**F3 Tissue factor, Sus scrofa**

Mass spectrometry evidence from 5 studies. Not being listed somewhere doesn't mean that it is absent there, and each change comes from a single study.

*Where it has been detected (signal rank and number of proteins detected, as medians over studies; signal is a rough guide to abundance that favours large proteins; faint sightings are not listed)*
• IPEC-J2 cells; no. 86 of 2000 (1 study)
• IPEC-J2 cells (Sus scrofa with Salmonella enterica); no. 140 of 2100 (1 study)
• anterior pituitary cells; no. 540 of 6400 (1 study)
• glomerulus; no. 850 of 1400 (1 study)
• lung; no. 2900 of 6100 (1 study)
• pancreatic ductal organoids; no. 4200 of 8300 (1 study)